## LOC100360491 (60S ribosomal protein L13) in Rattus norvegicus [D3ZRM9]

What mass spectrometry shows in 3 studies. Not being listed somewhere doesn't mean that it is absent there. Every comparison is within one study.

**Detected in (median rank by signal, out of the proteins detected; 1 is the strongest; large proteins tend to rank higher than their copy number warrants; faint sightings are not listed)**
  periodontal ligament  #150 of 600 (1 study)
  PC12 cells  #560 of 3900 (1 study)
  liver microtissues  #590 of 880 (1 study)